Schizosaccharomyces pombe utp7, Probable U3 small nucleolar RNA-associated protein 7 [Q9P4X3]

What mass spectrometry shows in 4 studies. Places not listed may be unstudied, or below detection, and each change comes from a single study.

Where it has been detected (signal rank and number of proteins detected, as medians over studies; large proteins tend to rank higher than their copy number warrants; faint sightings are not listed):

- cultured cells; rank 1400 of 3000 (2 studies, 1300 to 1500)

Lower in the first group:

- Schizosaccharomyces pombe whole-cell lysates; phosphate-free medium for 4 h vs before starvation: 1.4x
- Schizosaccharomyces pombe whole-cell lysates; phosphate-free medium for 8 h vs before starvation: 1.8x
- Schizosaccharomyces pombe whole-cell lysates; phosphate-free medium for 12 h vs before starvation: 1.9x
- Schizosaccharomyces pombe whole-cell lysates; phosphate-free medium for 24 h vs before starvation: 2x
- culture medium of Schizosaccharomyces pombe cells grown in defined synthetic medium for 12 h; phosphate starvation for 12 h vs phosphate-replete medium: 1.7x (n=3)